Vcan (Versican core protein) in Mus musculus

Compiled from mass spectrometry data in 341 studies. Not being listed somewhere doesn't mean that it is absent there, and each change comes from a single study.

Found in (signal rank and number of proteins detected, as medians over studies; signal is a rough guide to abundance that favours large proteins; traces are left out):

- thoracic aorta — #170 of 7900 (1 study)
- nucleus pulposus — #160 of 4300 (1 study)
- aortic root — #140 of 2400 (1 study)
- 3T3-L1 adipocytes — #160 of 3000 (1 study)
- embryo head — #320 of 7400 (1 study)
- amniotic fluid — #110 of 530 (1 study)
- skin fibroblasts — #390 of 5400 (1 study)
- anterior presomitic mesoderm — #490 of 7500 (1 study)
- posterior presomitic mesoderm — #490 of 7400 (1 study)
- somites — #510 of 7500 (1 study)
- aorta — #360 of 3600 (5 studies, 220 to 1500)
- thalamus — #440 of 5200 (2 studies, 400 to 480)
- cardiac outflow tract — #530 of 6200 (1 study)
- corpus callosum — #600 of 5100 (2 studies, 100 to 1100)
- spinal cord — #510 of 3300 (6 studies, 200 to 1100)
- head — #680 of 5800 (1 study)
- dentate gyrus — #600 of 3800 (2 studies, 170 to 1000)
- striatum — #680 of 4700 (11 studies, middle half 470 to 760)
- blood plasma — #520 of 2400 (1 study)
- hippocampus — #700 of 4100 (45 studies, middle half 510 to 900)
- synovial fluid — #500 of 2000 (1 study)
- cerebellum — #690 of 3500 (12 studies, middle half 400 to 1200)
- olfactory bulb — #710 of 3600 (3 studies, 240 to 1500)
- sciatic nerve — #950 of 6400 (5 studies, 710 to 2300)
- brain — #810 of 4700 (44 studies, middle half 570 to 1300)
- caudate putamen — #470 of 1500 (1 study)
- frontal cortex — #900 of 5400 (2 studies, 660 to 1100)
- medial forebrain bundle — #480 of 1500 (1 study)
- ventral mesencephalon — #480 of 1500 (1 study)
- tenocytes — #1000 of 6200 (1 study)
- tendon — #710 of 3000 (2 studies, 550 to 860)
- brainstem — #920 of 5000 (2 studies, 500 to 1300)
- cerebral cortex — #880 of 4500 (15 studies, middle half 550 to 1000)
- cecal submucosal edema — #600 of 2100 (1 study)
- cortex — #800 of 3400 (4 studies, 350 to 1400)
- hypothalamus — #990 of 5000 (8 studies, middle half 700 to 1100)
- superior mesenteric artery — #690 of 2400 (1 study)
- back skin — #860 of 3600 (1 study)
- ovary — #1200 of 6900 (2 studies)
- midbrain — #1000 of 5100 (1 study)
- forebrain — #630 of 1800 (1 study)
- ventral tegmental area — #900 of 3200 (1 study)
- subcutaneous white adipose tissue — #1200 of 6100 (3 studies, 810 to 1600)
- tail tendon — #790 of 2300 (1 study)
- prefrontal cortex — #1200 of 5100 (3 studies, 710 to 1500)
- motor cortex — #770 of 2100 (1 study)
- paw skin — #1400 of 6900 (2 studies, 1300 to 1500)
- subcutaneous adipose tissue — #1400 of 6200 (2 studies, 1300 to 1500)
- aortic arch — #800 of 1900 (2 studies, 600 to 990)
- neocortex — #1300 of 5100 (1 study)
- lung fibroblasts — #1600 of 7100 (1 study)
- diaphragm — #1500 of 6100 (1 study)
- gonadal adipose tissue — #1600 of 6400 (1 study)
- forepaw — #1200 of 3500 (1 study)
- stomach — #1800 of 7700 (3 studies, 1700 to 2100)
- MII oocytes — #1500 of 5200 (2 studies, 1300 to 1700)
- cerebrospinal fluid — #950 of 2100 (2 studies, 720 to 1200)
- skin — #1100 of 2600 (4 studies, 760 to 1200)
- large intestine — #1800 of 7300 (1 study)
- ascites — #830 of 1500 (2 studies, 710 to 940)
- late 2-cell embryo — #1600 of 5200 (2 studies, 1300 to 2000)
- medial prefrontal cortex — #1100 of 2400 (1 study)
- oocytes — #1400 of 3600 (3 studies, 1000 to 2400)
- TtT/GF cells — #1000 of 2000 (1 study)
- embryonic cerebral cortex — #1800 of 6200 (2 studies, 1700 to 2000)
- muscle-tendon junction — #1400 of 3400 (1 study)
- nucleus accumbens — #1100 of 1900 (3 studies, 520 to 1200)
- late 1-cell embryo — #1800 of 5200 (2 studies, 1600 to 2000)
- neural progenitor cells — #1200 of 2400 (1 study)
- hippocampal CA pyramidal cell layer — #1600 of 3800 (1 study)
- quadriceps muscle — #1700 of 4200 (2 studies, 540 to 2900)
- left atrium — #1900 of 5300 (2 studies, 1500 to 2400)
- right atrium — #2000 of 5500 (2 studies, 1500 to 2500)
- pulmonary artery smooth muscle cells — #1300 of 2200 (1 study)
- colon — #2100 of 6100 (6 studies, 1300 to 3000)
- back skin dermis — #1300 of 1900 (1 study)
- heart — #2000 of 4700 (14 studies, middle half 1700 to 2700)
- muscle — #1800 of 3500 (1 study)
- colon (Mus musculus with Citrobacter rodentium) — #2100 of 4700 (1 study)
- visceral adipose tissue — #2400 of 6300 (2 studies, 2200 to 2600)
- heart left ventricle — #1900 of 4000 (2 studies, 1800 to 2100)
- NIH-3T3 cells — #2300 of 5300 (6 studies, 960 to 3600)
- skeletal muscle — #2000 of 3800 (9 studies, middle half 1300 to 2100)
- cardiomyocytes — #2400 of 5500 (1 study)
- epididymal white adipose tissue — #2600 of 6200 (3 studies, 2400 to 2800)
- hippocampal graft (Homo sapiens with Mus musculus) — #2900 of 7600 (1 study)
- MEF cells — #2400 of 5100 (1 study)
- embryo — #2500 of 5400 (2 studies, 1100 to 3900)
- soleus muscle — #2400 of 4800 (5 studies, 930 to 2500)
- cortical GFP-negative cells — #2100 of 3900 (2 studies, 1600 to 2700)
- lung — #3000 of 7400 (8 studies, middle half 2700 to 3800)
- adipose tissue — #2800 of 6500 (1 study)
- mixed forebrain culture — #2000 of 3300 (1 study)
- kidney — #2900 of 6300 (6 studies, 1100 to 4200)
- circle of Willis — #2300 of 4000 (1 study)
- jejunum — #3200 of 7600 (2 studies, 2400 to 4100)
- gastrocnemius muscle — #2600 of 4700 (2 studies, 2500 to 2600)
- cortical neurons — #3100 of 6900 (3 studies, 1600 to 4500)
- astrocytes — #3000 of 6200 (1 study)
- distal colon — #3000 of 6000 (1 study)
- thymus — #3500 of 7900 (2 studies, 3400 to 3600)
- small intestine — #2800 of 5200 (1 study)
- dentate gyrus granule cell layer — #2500 of 3700 (1 study)
- right ventricle — #2800 of 4800 (4 studies, 1400 to 3000)
- intestine — #3700 of 7800 (2 studies, 2600 to 4800)
- proximal colon — #3300 of 5900 (1 study)
- mammary xenograft tumor (Homo sapiens with Mus musculus) — #3800 of 8100 (1 study)
- left ventricle — #3000 of 4800 (5 studies, 750 to 3100)
- embryonic fibroblasts — #3600 of 6700 (7 studies, 1700 to 6100)
- hippocampal neurons — #3900 of 8000 (1 study)
- dorsal root ganglion — #4400 of 8800 (2 studies, 3900 to 5000)
- brown adipose tissue — #3500 of 5300 (4 studies, 3000 to 3900)
- primary neurons — #4700 of 9200 (1 study)
- spinal cord stem cell cultures — #4400 of 7700 (1 study)
- blood myeloid cells — #3900 of 6000 (1 study)
- microglia — #4300 of 6800 (4 studies, 3300 to 5600)
- fibroblasts — #4600 of 7900 (1 study)
- pancreas — #5200 of 7900 (1 study)
- kidney glomerulus — #5500 of 8800 (1 study)

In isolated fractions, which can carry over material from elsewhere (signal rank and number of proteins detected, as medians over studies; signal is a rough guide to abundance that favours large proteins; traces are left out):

- 3T3-J2 fibroblasts, culture medium — #3 of 1100 (1 study)
- MC3T3-E1 cells, matrix vesicles — #78 of 1600 (1 study)
- brain, peptide fraction (molecular weight cut-off filtrate) — #51 of 630 (1 study)
- C2C12 myotubes, culture medium — #80 of 1200 (1 study)
- pancreatic ductal adenocarcinoma cells, integrin adhesion complexes — #55 of 420 (1 study)
- dermal fibroblasts, extracellular matrix — #51 of 250 (1 study)
- spinal cord, insoluble fraction — #220 of 3800 (1 study)
- tail tendon, soluble fraction — #180 of 2600 (1 study)
- liver, nuclear extract — #300 of 6500 (1 study)
- tail tendon, high salt/SDS extract — #160 of 1100 (1 study)
- dermal fibroblasts, culture medium — #180 of 1200 (2 studies, 140 to 220)
- lung, nuclear extract — #510 of 7400 (1 study)
- bone marrow neutrophils, neutrophil extracellular traps (Mus musculus with SFTS virus) — #400 of 4200 (1 study)
- 9091 pancreatic cancer cells, culture medium — #340 of 2700 (1 study)
- adipocytes, extracellular vesicles — #220 of 1000 (1 study)
- neocortex, 80S ribosomes — #340 of 2200 (1 study)
- brain endothelial cells, extracellular vesicles — #530 of 4900 (1 study)
- cerebellum, synaptic membranes — #440 of 3000 (1 study)
- brain, synaptoneurosomes — #520 of 4300 (1 study)
- neocortex, polysomes — #370 of 2000 (1 study)
- placenta, extracellular vesicles — #310 of 1200 (1 study)
- cerebral cortex, cytosol — #820 of 8200 (1 study)
- reprogrammed hepatocytes, culture medium — #390 of 1700 (1 study)
- SCLC cells, extracellular vesicles — #460 of 2300 (1 study)
- kidney, nuclear extract — #830 of 7200 (1 study)
- cerebral cortex, synaptoneurosomes — #950 of 8600 (1 study)
- cerebral cortex, synaptosomes — #940 of 8100 (1 study)
- striatum, synaptosomes — #920 of 7800 (1 study)
- hippocampus, cytosol — #950 of 7800 (1 study)
- hippocampus, synaptosomes — #780 of 4800 (5 studies, 610 to 1400)
- brain, membranes — #750 of 3900 (3 studies, 500 to 1300)
- heart, decellularized extracellular matrix — #620 of 2600 (1 study)
- astrocytes, culture medium — #840 of 3400 (1 study)
- brain, extracellular vesicles — #900 of 3700 (1 study)
- frontal cortex, synaptosomes — #800 of 2800 (1 study)
- hippocampus, synaptic membranes — #820 of 2900 (1 study)
- pancreatic cancer cells, culture medium — #830 of 2800 (1 study)
- inferior colliculus, synaptosome-enriched P2 fraction — #1100 of 4700 (1 study)

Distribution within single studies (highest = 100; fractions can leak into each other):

- right atrium 100, left atrium 99, right ventricle 40, left ventricle 40
- brain 100, kidney 20, liver 14
- MII oocytes 100, late 1-cell embryo 87, late 2-cell embryo 78, morula 65, down to blastocyst 39
- tendon 100, skeletal muscle 47, muscle-tendon junction 33
- brain 100, kidney 14, liver 13
- brain 100, subcutaneous white adipose tissue 51, skeletal muscle 25, gonadal adipose tissue 21, down to kidney 2
- dorsal spinal cord 100, sciatic nerve 43, paw skin 21, dorsal root ganglion 4
- fractions of neural stem cells: cytosol 100, whole 41, nucleus 7

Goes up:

- conditioned medium of lethally irradiated mouse 3T3-J2 fibroblast feeder cells; low-quality vs standard-quality feeder layer, medium at 6 h: 1.8x (n=3)
- conditioned medium of lethally irradiated mouse 3T3-J2 fibroblast feeder cells; low-quality vs standard-quality feeder layer, medium at 16 h: 1.9x (n=3)
- 3T3-L1 adipocytes differentiated in culture; Lactobacillus reuteri lysate vs untreated, day 8 of differentiation: 1.7x (n=4)
- blood plasma of ApoE knockout mice; Stab2 knockout vs Stab2 wild type, both on ApoE knockout background: quantified only in ApoE-Stab2-KO (n=5)
- myelin purified from brains of mice; Fa2h knockout vs wild type, at 13 months of age: 1.4x (n=3)
- brain of C57BL/6J mice; 4 weeks vs 1 week of age: 1.5x (n=9)
- mouse C2C12 myoblast cells; Psme3 siRNA vs control luciferase siRNA: 1.7x (n=2)
- embryonic cardiac outflow tract of mice; Adamts5 knockout vs wild type: 2x (n=7)
- cerebellar synaptosomes of postnatal day 14 mice; Cstb knockout vs wild type: 2.9x (n=5)
- cerebellum of 10-day-old mice; Pex2 knockout vs control: 1.9x (n=5)
- distal colon of mice; treated vs untreated: 1.7x (n=8)
- mouse embryonic fibroblasts and early iPSC colonies during reprogramming with Yamanaka factors; CYLD-deficient vs wild-type, day 3 of reprogramming: 1.8x (n=3)
- mouse embryonic fibroblasts and early iPSC colonies during reprogramming with Yamanaka factors; CYLD-deficient vs wild-type, day 4 of reprogramming: 1.9x (n=3)
- conditioned Opti-MEM medium (secretome) of doxycycline-induced Cas9 mouse embryonic fibroblasts; Dmxl1 and Dmxl2 double knockout vs control sgRNA: 5.6x (n=5)
- femoral diaphysis of C57BL/6J mice flown on the International Space Station; microgravity vs artificial 1 g, both during spaceflight: 2.8x (n=5)
- mouse embryonic stem cell-derived gastruloids; 96 h vs 0 h: quantified only in 96 h (n=3)
- mouse embryonic stem cell-derived gastruloids; 120 h vs 0 h: quantified only in 120 h (n=3)
- hearts of 26-day-old Bud23 fl/fl mice; Bud23 knockout (Mck-Cre) vs Cre-negative littermate control: quantified only in Bud23 knockout (n=3)
- decellularized extracellular matrix of heart tissue from mice; aged (24 months) vs young (2 months): 1.6x (n=3)
- left ventricular heart tissue of mice with cardiomyocyte-selective Rhot1/2 deletion or controls; cardiomyocyte Rhot1/2 knockout vs control, at 4 weeks of age: 1.4x (n=6)
- hippocampus of mice; Nrf2 knockout vs wild type: 1.9x (n=6)
- kidney of adult mice; unilateral ureteral obstruction vs sham operation: quantified only in UUO (n=5)
- kidney of adult male C57BL/6 mice; sepsis-associated acute kidney injury vs sepsis without kidney injury, both 24 h after LPS: quantified only in SA-AKI (n=6)
- decellularized and ECM-enriched liver of C57BL/6 mice; MC38 liver metastases vs intact liver: 22x (n=4)
- lung tissue of mice; bleomycin-induced fibrosis at day 28 vs healthy day 0: 1.9x (n=4)
- NIH3T3 mouse fibroblast stable clones expressing human Erk1; Erk1 R84S vs wild-type Erk1, day 3: 2.2x (n=3)
- NIH3T3 mouse fibroblast stable clones expressing human Erk1; Erk1 R84H vs wild-type Erk1, day 3: 1.9x (n=3)
- oocytes isolated from mouse ovaries; postnatal day 15 vs day 10: quantified only in P15 (n=6)
- pancreas of mice; cerulein-induced acute pancreatitis vs sham: 1.7x (n=6)
- paw skin (dermis and epidermis) of C57BL/6J mice; 14-week-old vs 4-week-old females: 1.5x (n=4)
- proximal colon of mice; treated vs untreated: 1.9x (n=8)
- right ventricle of adult mice; high-fat diet, L-NAME and chronic hypoxia vs standard chow diet: 2.3x (n=4)
- right ventricle of adult mice; chronic hypoxia vs standard chow diet (normoxia): 2.2x (n=4)
- spleen of C57BL/6J mice; 4 weeks vs 1 week of age: 28x (n=10)

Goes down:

- secreted proteins in concentrated culture supernatant of mouse 9091 pancreatic cancer cells; trametinib plus nintedanib (7 days) vs untreated: 2.2x (n=3)
- adipocyte-derived extracellular vesicles from epididymal white adipose tissue of male C57BL/6J mice, isolated by ultracentrifugation; obese vs lean mice, ultracentrifugation-isolated AdEVs: 7.9x (n=4)
- amniotic fluid of mouse fetuses; day 15 vs day 13: 2.4x (n=3)
- amniotic fluid of mouse fetuses; day 17 vs day 15: 2.5x (n=3)
- amniotic fluid of mouse fetuses; day 17 vs day 11: 6.2x (n=3)
- aorta of Ldlr-deficient mice; high-fat diet vs regular chow diet, 6 months: 1.6x (n=4)
- membrane fraction of bone marrow cells from INR leukemic mice co-cultured with bone marrow endothelial cells; Compound 27 Elovl1 inhibitor (7 days) vs vehicle: 1.6x (n=3)
- small extracellular vesicles from mouse brain endothelial cells; 1 µM angiotensin II vs control: 1.6x (n=3)
- cultured early preimplantation embryos of mice; untreated culture for 12 h vs 0 h: 4.5x (n=2)
- mouse embryonic fibroblasts with wild-type eIF2α (S/S); 200 nM halofuginone (5 h) vs untreated, in eIF2α S/S cells: 1.5x (n=2)
- mouse EPP2 pancreatic cancer cells with doxycycline-induced Cas9; 50 nM rapamycin (40 h) vs DMSO in Ctu1 knockout cells: 2x (n=5)
- mouse EPP2 pancreatic cancer cells with doxycycline-induced Cas9; 50 nM rapamycin (40 h) vs DMSO in Elp3 knockout cells: 1.8x (n=5)
- medium conditioned for 24 h by gonadal white adipose tissue adipocytes from high-fat-diet-fed mice; medium from Atg7 knockout adipocytes vs medium from wild type adipocytes, both on high-fat diet: 2.1x (n=4)
- conditioned medium of cultured pancreatic cancer cells derived from KPCP mouse tumors; BB94 vs DMSO: 1.8x (n=3)
- back skin of adult mice; imiquimod with vehicle gel vs vehicle gel only: 2.6x (n=6)

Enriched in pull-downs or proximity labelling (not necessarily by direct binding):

- APEX2 proximity-labelling streptavidin pull-downs from mouse C2C12 myoblasts; Twinkle-K320E-APEX2 vs empty vector: 2.3x (n=3)
- biotin-labeled proteins enriched from mouse cerebellum after in vivo photo-proximity labeling with labeling reagent 2; Nb381-DBF (GRID2-targeted) vs MBF-COOH photosensitizer: 2.2x (n=2)
- primary hippocampal neurons from wild-type neonatal mice cultured to DIV12, biotinylated by antibody-guided proximity labeling; anti-IgLON5 antibody-induced IgLON5 cluster proximity labeling vs control IgG labeling: 8.1x (n=4)

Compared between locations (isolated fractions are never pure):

- Mus musculus brain; MDVs vs parental mitochondria, PINK1 wild-type: 3.5x higher (n=3)
- Mus musculus; brain capillary fraction vs whole brain lysate: 2.5x lower (n=4)
- Mus musculus; isolated brain endothelial cells vs full brain tissue: 210x lower (n=4)
- Mus musculus synaptic membranes; cerebellum vs hippocampus, males: 1.8x higher (n=4)
- Mus musculus; cerebellum vs frontal cortex: 1.6x higher (n=8)
- Mus musculus; dentate gyrus granule cells vs CA pyramidal cells: 2.2x lower (n=2)
- Mus musculus; distal vs proximal colon epithelium: 1.8x higher (n=4)
- Mus musculus; dorsal spinal cord vs dorsal root ganglia: 27x higher (n=6)
- Mus musculus; kidney vs brain: 5.1x lower (n=2)
- Mus musculus; kidney vs brain: 7.2x lower (n=2)
- Mus musculus nuclear extract; kidney vs liver, ZT4: 3.3x lower (n=3)
- heart tissue of mice; left atrium vs left ventricle: 2.3x higher (n=3)
- Mus musculus; liver vs brain: 7.3x lower (n=2)
- Mus musculus; liver vs brain: 7.6x lower (n=2)
- mouse neural stem cells; nucleus vs whole cell input: 5.6x lower (n=4)
- mouse neural stem cells; nucleus vs cytosol: 14x lower (n=4)
- heart tissue of mice; right atrium vs right ventricle: 2.1x higher (n=3)
- soleus muscle of mice, dissected into parts; tendon vs muscle-tendon junction: 2.9x higher (n=4)

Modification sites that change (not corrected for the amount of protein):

- S1217 phosphorylation (Q62059): hippocampus of adult male C57BL/6N mice; pilocarpine-induced status epilepticus vs mock treatment, both 24 h after, diazepam given to both: 1.9x lower (n=4)
- S1322 phosphorylation (Q62059): mouse 3T3-L1 adipocytes differentiated in culture; chronic insulin vs untreated, both insulin-stimulated: 3.7x higher (n=4)
- S1322 phosphorylation (Q62059): mouse 3T3-L1 adipocytes differentiated in culture; TNF vs untreated, both insulin-stimulated: 3.5x higher (n=4)
- S1324 phosphorylation (Q62059): mouse 3T3-L1 adipocytes differentiated in culture; chronic insulin vs untreated, both insulin-stimulated: 3.6x higher (n=4)
- S1324 phosphorylation (Q62059): hippocampus of adult male C57BL/6N mice; pilocarpine-induced status epilepticus vs mock treatment, both 24 h after, diazepam given to both: 1.5x lower (n=4)
- S1558 O-GalNAc glycosylation (Q62059): submandibular gland of six-month-old male mice; Galnt3 knockout vs wild type: 1.8x higher (n=2)
- S1610 phosphorylation (Q62059): quiescent primary lung fibroblasts from mice, grown to confluence in culture; 450 mOsm/l medium vs 350 mOsm/l control, both at 37 °C: 2x higher (n=2)
- S1822 O-GalNAc glycosylation (Q62059): submandibular gland of six-month-old male mice; Galnt3 knockout vs wild type: 1.8x higher (n=2)
- S2104 O-GalNAc glycosylation (Q62059): submandibular gland of six-month-old male mice; Galnt3 knockout vs wild type: 1.8x higher (n=2)
- S2263 O-GalNAc glycosylation (Q62059): submandibular gland of six-month-old male mice; Galnt3 knockout vs wild type: 1.6x higher (n=2)
- S2488 O-GalNAc glycosylation (Q62059): submandibular gland of six-month-old male mice; Galnt3 knockout vs wild type: 1.5x higher (n=2)
- S2490 O-GalNAc glycosylation (Q62059): submandibular gland of six-month-old male mice; Galnt3 knockout vs wild type: 1.8x higher (n=2)
- S2582 phosphorylation (Q62059): mouse 3T3-L1 adipocytes differentiated in culture; TNF vs untreated, both unstimulated: 4.2x higher (n=4)
- S2582 phosphorylation (Q62059): mouse NIH3T3 cell clones stably expressing human Erk1; day 3 vs day 1 after plating, Erk1 R84H: 48x higher (n=3)
- S2585 phosphorylation (Q62059): 3T3-L1 adipocytes differentiated in culture from fibroblasts; BCNU and auranofin (2 h) vs untreated, both without insulin: 3.2x lower (n=4)
- S2585 phosphorylation (Q62059): 3T3-L1 adipocytes differentiated in culture from fibroblasts; insulin stimulation vs no insulin, both untreated: 3.5x lower (n=4)
- S2585 phosphorylation (Q62059): mouse 3T3-L1 adipocytes differentiated in culture; TNF vs untreated, both insulin-stimulated: 2.5x higher (n=4)
- S2585 phosphorylation (Q62059): mouse 3T3-L1 adipocytes differentiated in culture; TNF vs untreated, both unstimulated: 2.8x higher (n=4)
- S2585 phosphorylation (Q62059): quiescent primary lung fibroblasts from mice, grown to confluence in culture; 450 mOsm/l medium vs 350 mOsm/l control, both at 37 °C: 2.1x lower (n=2)
- S2585 phosphorylation (Q62059): mouse NMuMG mammary epithelial cells stably expressing the indicated construct; Fgfr2 lacking exon 18 overexpression vs GFP: 1.8x lower (n=4)
- S2586 phosphorylation (Q62059): 3T3-L1 adipocytes differentiated in culture from fibroblasts; BCNU and auranofin (2 h) vs untreated, both without insulin: 2.6x lower (n=4)
- S2586 phosphorylation (Q62059): 3T3-L1 adipocytes differentiated in culture from fibroblasts; insulin stimulation vs no insulin, both untreated: 2.7x lower (n=4)
- S2586 phosphorylation (Q62059): mouse 3T3-L1 adipocytes differentiated in culture; TNF vs untreated, both insulin-stimulated: 2.8x higher (n=4)
- S2586 phosphorylation (Q62059): mouse 3T3-L1 adipocytes differentiated in culture; TNF vs untreated, both unstimulated: 2.7x higher (n=4)
- S2586 phosphorylation (Q62059): hippocampus of adult male C57BL/6N mice; pilocarpine-induced status epilepticus vs mock treatment, both 24 h after, diazepam given to both: 1.5x lower (n=4)
- S2586 phosphorylation (Q62059): mouse NMuMG mammary epithelial cells stably expressing the indicated construct; Fgfr2 lacking exon 18 overexpression vs GFP: 2.3x lower (n=4)
- S2586 phosphorylation (Q62059): mouse NMuMG mammary epithelial cells stably expressing the indicated construct; Fgfr2 lacking exon 18 vs full-length Fgfr2: 2.3x lower (n=4)
- S2586 phosphorylation (Q62059): mouse NMuMG mammary epithelial cells stably expressing the indicated construct; Fgfr2 lacking exon 18 fused to Bicc1 vs full-length Fgfr2 fused to Bicc1: 2.6x lower (n=3)
- S2589 phosphorylation (Q62059): quiescent primary lung fibroblasts from mice, grown to confluence in culture; 450 mOsm/l medium vs 350 mOsm/l control, both at 37 °C: 2.1x lower (n=2)
- S2589 phosphorylation (Q62059): mouse NIH3T3 cell clones stably expressing human Erk1; day 3 vs day 1 after plating, Erk1 R84H: 9.1x higher (n=3)
- S2589 phosphorylation (Q62059): mouse NIH3T3 cell clones stably expressing human Erk1; BVD-523 vs no inhibitor, Erk1 R84S, day 3: 4.7x higher (n=3)
- S2697 O-GalNAc glycosylation (Q62059): submandibular gland of six-month-old male mice; Galnt3 knockout vs wild type: 1.4x higher (n=2)
- S492 O-GalNAc glycosylation (Q62059): submandibular gland of six-month-old male mice; Galnt3 knockout vs wild type: 1.5x higher (n=2)
- S579 O-GalNAc glycosylation (Q62059): submandibular gland of six-month-old male mice; Galnt3 knockout vs wild type: 1.4x higher (n=2)
- S741 O-GalNAc glycosylation (Q62059): submandibular gland of six-month-old male mice; Galnt3 knockout vs wild type: 1.4x higher (n=2)
- S995 O-GalNAc glycosylation (Q62059): submandibular gland of six-month-old male mice; Galnt3 knockout vs wild type: 1.5x higher (n=2)
- T1197 O-GalNAc glycosylation (Q62059): submandibular gland of six-month-old male mice; Galnt3 knockout vs wild type: 1.3x higher (n=2)
- T1207 O-GalNAc glycosylation (Q62059): submandibular gland of six-month-old male mice; Galnt3 knockout vs wild type: 1.4x higher (n=2)
- T1422 O-GalNAc glycosylation (Q62059): submandibular gland of six-month-old male mice; Galnt3 knockout vs wild type: 1.7x higher (n=2)
- T1625 O-GalNAc glycosylation (Q62059): submandibular gland of six-month-old female mice; Galnt3 knockout vs wild type: 1.3x higher (n=2)
- T1635 O-GalNAc glycosylation (Q62059): submandibular gland of six-month-old male mice; Galnt3 knockout vs wild type: 1.5x higher (n=2)
- T1680 O-GalNAc glycosylation (Q62059): submandibular gland of six-month-old male mice; Galnt3 knockout vs wild type: 1.7x higher (n=2)
- T1725 O-GalNAc glycosylation (Q62059): submandibular gland of six-month-old male mice; Galnt3 knockout vs wild type: 1.6x higher (n=2)
- T1768 O-GalNAc glycosylation (Q62059): submandibular gland of six-month-old male mice; Galnt3 knockout vs wild type: 1.8x higher (n=2)
- T1861 O-GalNAc glycosylation (Q62059): submandibular gland of six-month-old male mice; Galnt3 knockout vs wild type: 1.5x higher (n=2)
- T1898 O-GalNAc glycosylation (Q62059): submandibular gland of six-month-old female mice; Galnt3 knockout vs wild type: 1.5x higher (n=2)
- T2375 O-GalNAc glycosylation (Q62059): submandibular gland of six-month-old male mice; Galnt3 knockout vs wild type: 1.4x higher (n=2)
- T2572 O-GalNAc glycosylation (Q62059): submandibular gland of six-month-old male mice; Galnt3 knockout vs wild type: 1.6x higher (n=2)
- T2698 O-GalNAc glycosylation (Q62059): submandibular gland of six-month-old male mice; Galnt3 knockout vs wild type: 1.3x higher (n=2)
- T2767 O-GalNAc glycosylation (Q62059): submandibular gland of six-month-old male mice; Galnt3 knockout vs wild type: 1.4x higher (n=2)
- T2860 O-GalNAc glycosylation (Q62059): submandibular gland of six-month-old female mice; Galnt3 knockout vs wild type: 1.6x higher (n=2)
- T2860 O-GalNAc glycosylation (Q62059): submandibular gland of six-month-old male mice; Galnt3 knockout vs wild type: 1.4x higher (n=2)
- T2921 O-GalNAc glycosylation (Q62059): submandibular gland of six-month-old male mice; Galnt3 knockout vs wild type: 1.9x higher (n=2)
- T2928 O-GalNAc glycosylation (Q62059): submandibular gland of six-month-old male mice; Galnt3 knockout vs wild type: 1.6x higher (n=2)
- T2967 O-GalNAc glycosylation (Q62059): submandibular gland of six-month-old male mice; Galnt3 knockout vs wild type: 1.5x higher (n=2)
- T2979 O-GalNAc glycosylation (Q62059): submandibular gland of six-month-old male mice; Galnt3 knockout vs wild type: 1.6x higher (n=2)
- T3006 O-GalNAc glycosylation (Q62059): submandibular gland of six-month-old male mice; Galnt3 knockout vs wild type: 1.4x higher (n=2)
- T3045 O-GalNAc glycosylation (Q62059): submandibular gland of six-month-old female mice; Galnt3 knockout vs wild type: 1.3x higher (n=2)
- T3045 O-GalNAc glycosylation (Q62059): submandibular gland of six-month-old male mice; Galnt3 knockout vs wild type: 1.4x higher (n=2)
- T356 O-GalNAc glycosylation (Q62059): submandibular gland of six-month-old male mice; Galnt3 knockout vs wild type: 1.5x higher (n=2)
- T357 O-GalNAc glycosylation (Q62059): submandibular gland of six-month-old male mice; Galnt3 knockout vs wild type: 1.7x higher (n=2)